# fetub, Fetuin B, Danio rerio

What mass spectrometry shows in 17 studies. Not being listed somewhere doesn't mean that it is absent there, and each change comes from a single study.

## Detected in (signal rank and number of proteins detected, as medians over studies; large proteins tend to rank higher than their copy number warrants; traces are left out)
  larval trunk [#210 of 5700 (1 study)]
  sperm [#220 of 4700 (1 study)]
  heart atrium [#94 of 830 (1 study)]
  atrium [#280 of 5300 (1 study)]
  eye [#160 of 1700 (2 studies, 140 to 180)]
  heart [#180 of 1200 (1 study)]
  ventricle [#420 of 5000 (1 study)]
  larva [#500 of 6000 (1 study)]
  embryo [#370 of 2700 (4 studies, 100 to 820)]
  testis [#290 of 1100 (1 study)]
  medulla oblongata [#240 of 580 (1 study)]
  gastrointestinal tract [#460 of 1700 (1 study)]
  heart ventricle [#240 of 440 (1 study)]
  liver [#870 of 5200 (1 study)]
  telencephalon [#320 of 700 (1 study)]
  tectum and habenula [#380 of 720 (1 study)]

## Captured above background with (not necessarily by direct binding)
  BONCAT (DBCO-agarose click) pull-downs from whole zebrafish larvae; AHA-labeled (12 h, night) vs unlabeled control: 3.9-fold (n=3)